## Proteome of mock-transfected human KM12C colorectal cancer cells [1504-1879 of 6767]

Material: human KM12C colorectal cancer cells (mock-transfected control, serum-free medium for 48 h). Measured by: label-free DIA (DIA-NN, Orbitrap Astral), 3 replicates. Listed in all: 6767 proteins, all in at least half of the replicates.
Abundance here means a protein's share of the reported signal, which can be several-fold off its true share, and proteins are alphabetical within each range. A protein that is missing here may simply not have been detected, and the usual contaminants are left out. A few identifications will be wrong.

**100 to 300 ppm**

| gene | accession | description |
| --- | --- | --- |
| CFAP20 | Q9Y6A4 | Cilia- and flagella-associated protein 20 |
| CMC2 | Q9NRP2 | COX assembly mitochondrial protein 2 homolog |
| DNM1 | Q05193 | Dynamin-1 |
| EIF4G2 | P78344 | Eukaryotic translation initiation factor 4 gamma 2 |
| EPHA2 | P29317 | Ephrin type-A receptor 2 |
| ERMP1 | Q7Z2K6 | Endoplasmic reticulum metallopeptidase 1 |
| FAF2 | Q96CS3 | FAS-associated factor 2 |
| FN3KRP | Q9HA64 | Ketosamine-3-kinase |
| IK | Q13123 | Protein Red |
| MIPEP | Q99797 | Mitochondrial intermediate peptidase |
| NAPRT | Q6XQN6 | Nicotinate phosphoribosyltransferase |
| NDUFAF4 | Q9P032 | NADH dehydrogenase [ubiquinone] 1 alpha subcomplex assembly factor 4 |
| NOC2L | Q9Y3T9 | Nucleolar complex protein 2 homolog |
| PIN1 | Q13526 | Peptidyl-prolyl cis-trans isomerase NIMA-interacting 1 |
| PTCD3 | Q96EY7 | Small ribosomal subunit protein mS39 |
| RBM25 | P49756 | RNA-binding protein 25 |
| RTN3 | O95197 | Reticulon-3 |
| SH2D4A | Q9H788 | SH2 domain-containing protein 4A |
| SLC27A4 | Q6P1M0 | Long-chain fatty acid transport protein 4 |
| SMC1A | Q14683 | Structural maintenance of chromosomes protein 1A |
| SNW1 | Q13573 | SNW domain-containing protein 1 |
| SPINT1 | O43278 | Kunitz-type protease inhibitor 1 |
| STXBP2 | Q15833 | Syntaxin-binding protein 2 |
| TMED3 | Q9Y3Q3 | Transmembrane emp24 domain-containing protein 3 |
| U2SURP | O15042 | U2 snRNP-associated SURP motif-containing protein |
| UFL1 | O94874 | E3 UFM1-protein ligase 1 |
| USP10 | Q14694 | Ubiquitin carboxyl-terminal hydrolase 10 |
| WBP11 | Q9Y2W2 | WW domain-binding protein 11 |
| YARS2 | Q9Y2Z4 | Tyrosine--tRNA ligase, mitochondrial |

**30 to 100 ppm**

| gene name | accession | name |
| --- | --- | --- |
| ABCD3 | P28288 | ATP-binding cassette sub-family D member 3 |
| ABCF3 | Q9NUQ8 | ATP-binding cassette sub-family F member 3 |
| ACAA2 | P42765 | 3-ketoacyl-CoA thiolase, mitochondrial |
| ACAD8 | Q9UKU7 | Isobutyryl-CoA dehydrogenase, mitochondrial |
| ACAD9 | Q9H845 | Complex I assembly factor ACAD9, mitochondrial |
| ACBD5 | Q5T8D3 | Acyl-CoA-binding domain-containing protein 5 |
| ACIN1 | Q9UKV3 | Apoptotic chromatin condensation inducer in the nucleus |
| ACOT8 | O14734 | Acyl-coenzyme A thioesterase 8 |
| ACOX1 | Q15067 | Peroxisomal acyl-coenzyme A oxidase 1 |
| ACSL3 | O95573 | Fatty acid CoA ligase Acsl3 |
| ACSS1 | Q9NUB1 | Acetyl-coenzyme A synthetase 2-like, mitochondrial |
| ACTBL2 | Q562R1 | Beta-actin-like protein 2 |
| ADGRG1 | Q9Y653 | Adhesion G-protein coupled receptor G1 |
| ADO | Q96SZ5 | 2-aminoethanethiol dioxygenase |
| ADPRS | Q9NX46 | ADP-ribosylhydrolase ARH3 |
| AGL | P35573 | Glycogen debranching enzyme |
| AGMAT | Q9BSE5 | Guanidino acid hydrolase, mitochondrial |
| AGTPBP1 | Q9UPW5 | Cytosolic carboxypeptidase 1 |
| AKAP17A | Q02040 | A-kinase anchor protein 17A |
| ALDH4A1 | P30038 | Delta-1-pyrroline-5-carboxylate dehydrogenase, mitochondrial |
| AP1B1 | Q10567 | AP-1 complex subunit beta-1 |
| AP1G2 | O75843 | AP-1 complex subunit gamma-like 2 |
| AP1M1 | Q9BXS5 | AP-1 complex subunit mu-1 |
| AP3M1 | Q9Y2T2 | AP-3 complex subunit mu-1 |
| APP | P05067 | Amyloid-beta precursor protein |
| APPL1 | Q9UKG1 | DCC-interacting protein 13-alpha |
| ARFIP2 | P53365 | Arfaptin-2 |
| ARHGAP17 | Q68EM7 | Rho GTPase-activating protein 17 |
| ARHGEF2 | Q92974 | Rho guanine nucleotide exchange factor 2 |
| ARL2 | P36404 | ADP-ribosylation factor-like protein 2 |
| ARL6IP4 | Q66PJ3 | ADP-ribosylation factor-like protein 6-interacting protein 4 |
| ARMC1 | Q9NVT9 | Armadillo repeat-containing protein 1 |
| ARPC5L | Q9BPX5 | Actin-related protein 2/3 complex subunit 5-like protein |
| ASAH1 | Q13510 | Acid ceramidase |
| ASH1L | Q9NR48 | Histone-lysine N-methyltransferase ASH1L |
| ASL | P04424 | Argininosuccinate lyase |
| ATP13A1 | Q9HD20 | Endoplasmic reticulum transmembrane helix translocase |
| ATP5IF1 | Q9UII2 | ATPase inhibitor, mitochondrial |
| ATP6V1C1 | P21283 | V-type proton ATPase subunit C 1 |
| ATXN2 | Q99700 | Ataxin-2 |
| BAZ1B | Q9UIG0 | Tyrosine-protein kinase BAZ1B |
| BCCIP | Q9P287 | BRCA2 and CDKN1A-interacting protein |
| BCL7C | Q8WUZ0 | B-cell CLL/lymphoma 7 protein family member C |
| BOP1 | Q14137 | Ribosome biogenesis protein BOP1 |
| BPNT2 | Q9NX62 | Golgi-resident adenosine 3',5'-bisphosphate 3'-phosphatase |
| C11orf98 | E9PRG8 | Uncharacterized protein C11orf98 |
| CAMK1D | Q8IU85 | Calcium/calmodulin-dependent protein kinase type 1D |
| CAPZA2 | P47755 | F-actin-capping protein subunit alpha-2 |
| CCDC12 | Q8WUD4 | Coiled-coil domain-containing protein 12 |
| CCDC51 | Q96ER9 | Mitochondrial potassium channel |
| CD109 | Q6YHK3 | CD109 antigen |
| CDK2 | P24941 | Cyclin-dependent kinase 2 |
| CDK6 | Q00534 | Cyclin-dependent kinase 6 |
| CELF1 | Q92879 | CUGBP Elav-like family member 1 |
| CEP290 | O15078 | Centrosomal protein of 290 kDa |
| CHERP | Q8IWX8 | Calcium homeostasis endoplasmic reticulum protein |
| CHMP2B | Q9UQN3 | Charged multivesicular body protein 2b |
| CHORDC1 | Q9UHD1 | Cysteine and histidine-rich domain-containing protein 1 |
| CIAO1 | O76071 | Probable cytosolic iron-sulfur protein assembly protein CIAO1 |
| CKAP5 | Q14008 | Cytoskeleton-associated protein 5 |
| CLUH | O75153 | Clustered mitochondria protein homolog |
| CMTM4 | Q8IZR5 | CKLF-like MARVEL transmembrane domain-containing protein 4 |
| CNN2 | Q99439 | Calponin-2 |
| CNOT1 | A5YKK6 | CCR4-NOT transcription complex subunit 1 |
| CNOT10 | Q9H9A5 | CCR4-NOT transcription complex subunit 10 |
| CNOT3 | O75175 | CCR4-NOT transcription complex subunit 3 |
| CNPY2 | Q9Y2B0 | Protein canopy homolog 2 |
| COASY | Q13057 | Bifunctional coenzyme A synthase |
| COG4 | Q9H9E3 | Conserved oligomeric Golgi complex subunit 4 |
| COPS5 | Q92905 | COP9 signalosome complex subunit 5 |
| COPS6 | Q7L5N1 | COP9 signalosome complex subunit 6 |
| COPS7A | Q9UBW8 | COP9 signalosome complex subunit 7a |
| COQ5 | Q5HYK3 | 2-methoxy-6-polyprenyl-1,4-benzoquinol methylase, mitochondrial |
| COQ6 | Q9Y2Z9 | Ubiquinone biosynthesis monooxygenase COQ6, mitochondrial |
| CRAT | P43155 | Carnitine O-acetyltransferase |
| CRK | P46108 | Adapter molecule crk |
| CRKL | P46109 | Crk-like protein |
| CSK | P41240 | Tyrosine-protein kinase CSK |
| CTBP2 | P56545 | C-terminal-binding protein 2 |
| CTNNBL1 | Q8WYA6 | Beta-catenin-like protein 1 |
| CUL1 | Q13616 | Cullin-1 |
| CUL2 | Q13617 | Cullin-2 |
| CUL3 | Q13618 | Cullin-3 |
| CUL5 | Q93034 | Cullin-5 |
| CYB5R1 | Q9UHQ9 | NADH-cytochrome b5 reductase 1 |
| D2HGDH | Q8N465 | D-2-hydroxyglutarate dehydrogenase, mitochondrial |
| DARS2 | Q6PI48 | Aspartate--tRNA ligase, mitochondrial |
| DBNL | Q9UJU6 | Drebrin-like protein |
| DBT | P11182 | Lipoamide acyltransferase component of branched-chain alpha-keto acid dehydrogenase complex, mitochondrial |
| DCTN3 | O75935 | Dynactin subunit 3 |
| DDRGK1 | Q96HY6 | DDRGK domain-containing protein 1 |
| DDX54 | Q8TDD1 | ATP-dependent RNA helicase DDX54 |
| DLG1 | Q12959 | Disks large homolog 1 |
| DNAJC19 | Q96DA6 | Mitochondrial import inner membrane translocase subunit TIM14 |
| DNPEP | Q9ULA0 | Aspartyl aminopeptidase |
| DUSP12 | Q9UNI6 | Dual specificity protein phosphatase 12 |
| DUT | P33316 | Deoxyuridine 5'-triphosphate nucleotidohydrolase, mitochondrial |
| DYNC1LI2 | O43237 | Cytoplasmic dynein 1 light intermediate chain 2 |
| EDC4 | Q6P2E9 | Enhancer of mRNA-decapping protein 4 |
| EHHADH | Q08426 | Peroxisomal bifunctional enzyme |
| EIF2AK2 | P19525 | Interferon-induced, double-stranded RNA-activated protein kinase |
| ELAC2 | Q9BQ52 | Zinc phosphodiesterase ELAC protein 2 |
| EMD | P50402 | Emerin |
| ENDOG | Q14249 | Endonuclease G, mitochondrial |
| EPS8 | Q12929 | Epidermal growth factor receptor kinase substrate 8 |
| ERGIC3 | Q9Y282 | Endoplasmic reticulum-Golgi intermediate compartment protein 3 |
| ESRP1 | Q6NXG1 | Epithelial splicing regulatory protein 1 |
| ESYT2 | A0FGR8 | Extended synaptotagmin-2 |
| EXOSC2 | Q13868 | Exosome complex component RRP4 |
| F3 | P13726 | Tissue factor |
| FAHD1 | Q6P587 | Oxaloacetate tautomerase FAHD1, mitochondrial |
| FAHD2A | Q96GK7 | Oxaloacetate tautomerase FAHD2A, mitochondrial |
| FNBP1L | Q5T0N5 | Formin-binding protein 1-like |
| FOXK1 | P85037 | Forkhead box protein K1 |
| FOXRED1 | Q96CU9 | FAD-dependent oxidoreductase domain-containing protein 1 |
| FUCA2 | Q9BTY2 | Plasma alpha-L-fucosidase |
| FXR1 | P51114 | RNA-binding protein FXR1 |
| GAA | P10253 | Lysosomal alpha-glucosidase |
| GALK1 | P51570 | Galactokinase |
| GALM | Q96C23 | Galactose mutarotase |
| GALNT2 | Q10471 | Polypeptide N-acetylgalactosaminyltransferase 2 |
| GALNT7 | Q86SF2 | N-acetylgalactosaminyltransferase 7 |
| GATM | P50440 | Glycine amidinotransferase, mitochondrial |
| GCA | P28676 | Grancalcin |
| GLO1 | Q04760 | Lactoylglutathione lyase |
| GLYR1 | Q49A26 | Cytokine-like nuclear factor N-PAC |
| GMPR2 | Q9P2T1 | GMP reductase 2 |
| GNAQ | P50148 | Guanine nucleotide-binding protein G(q) subunit alpha |
| GOLGA2 | Q08379 | Golgin subfamily A member 2 |
| GOLGA3 | Q08378 | Golgin subfamily A member 3 |
| GOLPH3 | Q9H4A6 | Golgi phosphoprotein 3 |
| GPAA1 | O43292 | GPI-anchor transamidase component GPAA1 |
| GPATCH4 | Q5T3I0 | G patch domain-containing protein 4 |
| GPHN | Q9NQX3 | Gephyrin |
| GRSF1 | Q12849 | G-rich sequence factor 1 |
| GRWD1 | Q9BQ67 | Glutamate-rich WD repeat-containing protein 1 |
| GTF2B | Q00403 | Transcription initiation factor IIB |
| GTPBP4 | Q9BZE4 | GTP-binding protein 4 |
| GYS1 | P13807 | Glycogen [starch] synthase, muscle |
| HMGN2 | P05204 | Non-histone chromosomal protein HMG-17 |
| HNRNPLL | Q8WVV9 | Heterogeneous nuclear ribonucleoprotein L-like |
| HSPA4L | O95757 | Heat shock 70 kDa protein 4L |
| HTATSF1 | O43719 | 17S U2 SnRNP complex component HTATSF1 |
| HUWE1 | Q7Z6Z7 | E3 ubiquitin-protein ligase HUWE1 |
| IGF2BP1 | Q9NZI8 | Insulin-like growth factor 2 mRNA-binding protein 1 |
| ILK | Q13418 | Scaffold protein ILK |
| ILKAP | Q9H0C8 | Integrin-linked kinase-associated serine/threonine phosphatase 2C |
| INF2 | Q27J81 | Inverted formin-2 |
| IQGAP2 | Q13576 | Ras GTPase-activating-like protein IQGAP2 |
| ISCU | Q9H1K1 | Iron-sulfur cluster assembly enzyme ISCU |
| ITGA2 | P17301 | Integrin alpha-2 |
| JAK1 | P23458 | Tyrosine-protein kinase JAK1 |
| JUP | P14923 | Junction plakoglobin |
| KIAA1671 | Q9BY89 | Uncharacterized protein KIAA1671 |
| KIF2A | O00139 | Kinesin-like protein KIF2A |
| KIFBP | Q96EK5 | KIF-binding protein |
| KLC1 | Q07866 | Kinesin light chain 1 |
| KLC4 | Q9NSK0 | Kinesin light chain 4 |
| KNTC1 | P50748 | Kinetochore-associated protein 1 |
| KPNA1 | P52294 | Importin subunit alpha-5 |
| KPNA6 | O60684 | Importin subunit alpha-7 |
| KYAT3 | Q6YP21 | Kynurenine--oxoglutarate transaminase 3 |
| LARS2 | Q15031 | Leucine--tRNA ligase, mitochondrial |
| LCMT1 | Q9UIC8 | Leucine carboxyl methyltransferase 1 |
| LIG1 | P18858 | DNA ligase 1 |
| LIN7C | Q9NUP9 | Protein lin-7 homolog C |
| LMAN2L | Q9H0V9 | VIP36-like protein |
| LNPEP | Q9UIQ6 | Leucyl-cystinyl aminopeptidase |
| LRATD2 | Q96KN1 | Protein LRATD2 |
| LRRFIP1 | Q32MZ4 | Leucine-rich repeat flightless-interacting protein 1 |
| LSS | P48449 | Lanosterol synthase |
| M6PR | P20645 | Cation-dependent mannose-6-phosphate receptor |
| MAP4 | P27816 | Microtubule-associated protein 4 |
| MBNL1 | Q9NR56 | Muscleblind-like protein 1 |
| MGAM2 | Q2M2H8 | Probable maltase-glucoamylase 2 |
| MORF4L1 | Q9UBU8 | Mortality factor 4-like protein 1 |
| MRPL1 | Q9BYD6 | Large ribosomal subunit protein uL1m |
| MRPL13 | Q9BYD1 | Large ribosomal subunit protein uL13m |
| MRPL16 | Q9NX20 | Large ribosomal subunit protein uL16m |
| MRPL18 | Q9H0U6 | Large ribosomal subunit protein uL18m |
| MRPL2 | Q5T653 | Large ribosomal subunit protein uL2m |
| MRPL3 | P09001 | Large ribosomal subunit protein uL3m |
| MRPL34 | Q9BQ48 | Large ribosomal subunit protein bL34m |
| MRPL41 | Q8IXM3 | Large ribosomal subunit protein mL41 |
| MRPL44 | Q9H9J2 | Large ribosomal subunit protein mL44 |
| MRPL46 | Q9H2W6 | Large ribosomal subunit protein mL46 |
| MRPL47 | Q9HD33 | Large ribosomal subunit protein uL29m |
| MRPL48 | Q96GC5 | Large ribosomal subunit protein mL48 |
| MRPL55 | Q7Z7F7 | Large ribosomal subunit protein mL55 |
| MRPL9 | Q9BYD2 | Large ribosomal subunit protein bL9m |
| MRPS12 | O15235 | Small ribosomal subunit protein uS12m |
| MRPS6 | P82932 | Small ribosomal subunit protein bS6m |
| MTA2 | O94776 | Metastasis-associated protein MTA2 |
| MTREX | P42285 | Exosome RNA helicase MTR4 |
| MUC13 | Q9H3R2 | Mucin-13 |
| MUC5AC | P98088 | Mucin-5AC |
| MYL6 | P60660 | Myosin light polypeptide 6 |
| NAE1 | Q13564 | NEDD8-activating enzyme E1 regulatory subunit |
| NAGK | Q9UJ70 | N-acetyl-D-glucosamine kinase |
| NBN | O60934 | Nibrin |
| NCBP1 | Q09161 | Nuclear cap-binding protein subunit 1 |
| NCOA5 | Q9HCD5 | Nuclear receptor coactivator 5 |
| NCSTN | Q92542 | Nicastrin |
| NDUFA12 | Q9UI09 | NADH dehydrogenase [ubiquinone] 1 alpha subcomplex subunit 12 |
| NDUFB4 | O95168 | NADH dehydrogenase [ubiquinone] 1 beta subcomplex subunit 4 |
| NDUFB7 | P17568 | NADH dehydrogenase [ubiquinone] 1 beta subcomplex subunit 7 |
| NEO1 | Q92859 | Neogenin |
| NFIC | P08651 | Nuclear factor 1 C-type |
| NHERF1 | O14745 | Na(+)/H(+) exchange regulatory cofactor NHE-RF1 |
| NHLRC2 | Q8NBF2 | NHL repeat-containing protein 2 |
| NIBAN1 | Q9BZQ8 | Protein Niban 1 |
| NIF3L1 | Q9GZT8 | NIF3-like protein 1 |
| NIFK | Q9BYG3 | MKI67 FHA domain-interacting nucleolar phosphoprotein |
| NIP7 | Q9Y221 | 60S ribosome subunit biogenesis protein NIP7 homolog |
| NIPSNAP1 | Q9BPW8 | Protein NipSnap homolog 1 |
| NLN | Q9BYT8 | Neurolysin, mitochondrial |
| NMI | Q13287 | N-myc-interactor |
| NMT1 | P30419 | Glycylpeptide N-tetradecanoyltransferase 1 |
| NOB1 | Q9ULX3 | RNA-binding protein NOB1 |
| NOP14 | P78316 | Nucleolar protein 14 |
| NOP16 | Q9Y3C1 | Nucleolar protein 16 |
| NPEPL1 | Q8NDH3 | Probable aminopeptidase NPEPL1 |
| NT5C | Q8TCD5 | 5'(3')-deoxyribonucleotidase, cytosolic type |
| NT5C3A | Q9H0P0 | Cytosolic 5'-nucleotidase 3A |
| NTPCR | Q9BSD7 | Cancer-related nucleoside-triphosphatase |
| NUDCD1 | Q96RS6 | NudC domain-containing protein 1 |
| NUDT9 | Q9BW91 | ADP-ribose pyrophosphatase, mitochondrial |
| NUMA1 | Q14980 | Nuclear mitotic apparatus protein 1 |
| NUP133 | Q8WUM0 | Nuclear pore complex protein Nup133 |
| NUP210 | Q8TEM1 | Nuclear pore membrane glycoprotein 210 |
| NUP85 | Q9BW27 | Nuclear pore complex protein Nup85 |
| NUP98 | P52948 | Nuclear pore complex protein Nup98-Nup96 |
| ORMDL3 | Q8N138 | ORM1-like protein 3 |
| PBK | Q96KB5 | Lymphokine-activated killer T-cell-originated protein kinase |
| PCNX3 | Q9H6A9 | Pecanex-like protein 3 |
| PDCD11 | Q14690 | Protein RRP5 homolog |
| PDCD6 | O75340 | Programmed cell death protein 6 |
| PDE12 | Q6L8Q7 | 2',5'-phosphodiesterase 12 |
| PDHX | O00330 | Pyruvate dehydrogenase protein X component, mitochondrial |
| PDIA5 | Q14554 | Protein disulfide-isomerase A5 |
| PDS5A | Q29RF7 | Sister chromatid cohesion protein PDS5 homolog A |
| PEG10 | Q86TG7 | Retrotransposon-derived protein PEG10 |
| PGM3 | O95394 | Phosphoacetylglucosamine mutase |
| PGRMC1 | O00264 | Membrane-associated progesterone receptor component 1 |
| PLCH1 | Q4KWH8 | 1-phosphatidylinositol 4,5-bisphosphate phosphodiesterase eta-1 |
| PLD3 | Q8IV08 | 5'-3' exonuclease PLD3 |
| PLEK2 | Q9NYT0 | Pleckstrin-2 |
| PLGRKT | Q9HBL7 | Plasminogen receptor (KT) |
| PLS3 | P13797 | Plastin-3 |
| PMPCA | Q10713 | Mitochondrial-processing peptidase subunit alpha |
| POLDIP2 | Q9Y2S7 | Polymerase delta-interacting protein 2 |
| POLR2B | P30876 | DNA-directed RNA polymerase II subunit RPB2 |
| POP1 | Q99575 | Ribonucleases P/MRP protein subunit POP1 |
| PPHLN1 | Q8NEY8 | Periphilin-1 |
| PPIL4 | Q8WUA2 | Peptidyl-prolyl cis-trans isomerase-like 4 |
| PPM1H | Q9ULR3 | Protein phosphatase 1H |
| PPP1R21 | Q6ZMI0 | Protein phosphatase 1 regulatory subunit 21 |
| PPP6C | O00743 | Serine/threonine-protein phosphatase 6 catalytic subunit |
| PRKAA1 | Q13131 | 5'-AMP-activated protein kinase catalytic subunit alpha-1 |
| PRKAG1 | P54619 | 5'-AMP-activated protein kinase subunit gamma-1 |
| PRKRA | O75569 | Interferon-inducible double-stranded RNA-dependent protein kinase activator A |
| PRPF3 | O43395 | U4/U6 small nuclear ribonucleoprotein Prp3 |
| PRPF4 | O43172 | U4/U6 small nuclear ribonucleoprotein Prp4 |
| PSMB4 | P28070 | Proteasome subunit beta type-4 |
| PTP4A1 | Q93096 | Protein tyrosine phosphatase type IVA 1 |
| PTTG1IP | P53801 | Pituitary tumor-transforming gene 1 protein-interacting protein |
| RASAL1 | O95294 | RasGAP-activating-like protein 1 |
| RBM10 | P98175 | RNA-binding protein 10 |
| RBM26 | Q5T8P6 | RNA-binding protein 26 |
| RBM41 | Q96IZ5 | RNA-binding protein 41 |
| RBM47 | A0AV96 | RNA-binding protein 47 |
| RDH13 | Q8NBN7 | Retinol dehydrogenase 13 |
| RER1 | O15258 | Protein RER1 |
| RFC4 | P35249 | Replication factor C subunit 4 |
| RFC5 | P40937 | Replication factor C subunit 5 |
| RHOT2 | Q8IXI1 | Mitochondrial Rho GTPase 2 |
| RIOK1 | Q9BRS2 | Serine/threonine-protein kinase RIO1 |
| RPS29 | P62273 | Small ribosomal subunit protein uS14 |
| RPS6KA3 | P51812 | Ribosomal protein S6 kinase alpha-3 |
| RRM1 | P23921 | Ribonucleoside-diphosphate reductase large subunit |
| RRP12 | Q5JTH9 | RRP12-like protein |
| RRP9 | O43818 | U3 small nucleolar RNA-interacting protein 2 |
| SACM1L | Q9NTJ5 | Phosphatidylinositol-3-phosphatase SAC1 |
| SAMHD1 | Q9Y3Z3 | Deoxynucleoside triphosphate triphosphohydrolase SAMHD1 |
| SARS2 | Q9NP81 | Serine--tRNA ligase, mitochondrial |
| SCAF4 | O95104 | SR-related and CTD-associated factor 4 |
| SCAMP4 | Q969E2 | Secretory carrier-associated membrane protein 4 |
| SCFD1 | Q8WVM8 | Sec1 family domain-containing protein 1 |
| SCO1 | O75880 | Protein SCO1 homolog, mitochondrial |
| SDF4 | Q9BRK5 | 45 kDa calcium-binding protein |
| SERPINB6 | P35237 | Serpin B6 |
| SF1 | Q15637 | Splicing factor 1 |
| SHMT1 | P34896 | Serine hydroxymethyltransferase, cytosolic |
| SKIC8 | Q9GZS3 | Superkiller complex protein 8 |
| SMARCA4 | P51532 | SWI/SNF-related matrix-associated actin-dependent regulator of chromatin subfamily A member 4 |
| SMN1 | Q16637 | Survival motor neuron protein |
| SMOC1 | Q9H4F8 | SPARC-related modular calcium-binding protein 1 |
| SNRPA | P09012 | U1 small nuclear ribonucleoprotein A |
| SNX1 | Q13596 | Sorting nexin-1 |
| SON | P18583 | Protein SON |
| SPATS2L | Q9NUQ6 | SPATS2-like protein |
| SPCS2 | Q15005 | Signal peptidase complex subunit 2 |
| SRPRA | P08240 | Signal recognition particle receptor subunit alpha |
| ST14 | Q9Y5Y6 | Suppressor of tumorigenicity 14 protein |
| STARD9 | Q9P2P6 | StAR-related lipid transfer protein 9 |
| STAU1 | O95793 | Double-stranded RNA-binding protein Staufen homolog 1 |
| STK24 | Q9Y6E0 | Serine/threonine-protein kinase 24 |
| STUB1 | Q9UNE7 | E3 ubiquitin-protein ligase CHIP |
| SUPT6H | Q7KZ85 | Transcription elongation factor SPT6 |
| SURF6 | O75683 | Surfeit locus protein 6 |
| SYNGR2 | O43760 | Synaptogyrin-2 |
| TAP2 | Q03519 | Antigen peptide transporter 2 |
| TBC1D4 | O60343 | TBC1 domain family member 4 |
| TCERG1 | O14776 | Transcription elongation regulator 1 |
| TIMM50 | Q3ZCQ8 | Mitochondrial import inner membrane translocase subunit TIM50 |
| TMA16 | Q96EY4 | Translation machinery-associated protein 16 |
| TMCO1 | Q9UM00 | Calcium load-activated calcium channel |
| TMED1 | Q13445 | Transmembrane emp24 domain-containing protein 1 |
| TMEM106B | Q9NUM4 | Transmembrane protein 106B |
| TMEM43 | Q9BTV4 | Transmembrane protein 43 |
| TMEM63A | O94886 | Mechanosensitive cation channel TMEM63A |
| TMTC3 | Q6ZXV5 | Protein O-mannosyl-transferase TMTC3 |
| TMX2 | Q9Y320 | Thioredoxin-related transmembrane protein 2 |
| TPD52 | P55327 | Tumor protein D52 |
| TPMT | P51580 | Thiopurine S-methyltransferase |
| TRIP10 | Q15642 | Cdc42-interacting protein 4 |
| TRIP11 | Q15643 | Thyroid receptor-interacting protein 11 |
| TSSC4 | Q9Y5U2 | U5 small nuclear ribonucleoprotein TSSC4 |
| TTC38 | Q5R3I4 | Tetratricopeptide repeat protein 38 |
| TXNRD2 | Q9NNW7 | Thioredoxin reductase 2, mitochondrial |
| UBA6 | A0AVT1 | Ubiquitin-like modifier-activating enzyme 6 |
| UBE2Z | Q9H832 | Ubiquitin-conjugating enzyme E2 Z |
| UBE3A | Q05086 | Ubiquitin-protein ligase E3A |
| UBXN1 | Q04323 | UBX domain-containing protein 1 |
| UCK2 | Q9BZX2 | Uridine-cytidine kinase 2 |
| UFD1 | Q92890 | Ubiquitin recognition factor in ER-associated degradation protein 1 |
| UGT8 | Q16880 | 2-hydroxyacylsphingosine 1-beta-galactosyltransferase |
| UQCC1 | Q9NVA1 | Ubiquinol-cytochrome c reductase complex assembly factor 1 |
| UQCRB | P14927 | Cytochrome b-c1 complex subunit 7 |
| USP39 | Q53GS9 | Ubiquitin carboxyl-terminal hydrolase 39 |
| USP9X | Q93008 | Ubiquitin carboxyl-terminal hydrolase 9X |
| VRK1 | Q99986 | Serine/threonine-protein kinase VRK1 |
| WASF2 | Q9Y6W5 | Actin-binding protein WASF2 |
| WWC1 | Q8IX03 | Protein KIBRA |
| YTHDF2 | Q9Y5A9 | YTH domain-containing family protein 2 |
| ZFR | Q96KR1 | Zinc finger RNA-binding protein |
| ZNF638 | Q14966 | Zinc finger protein 638 |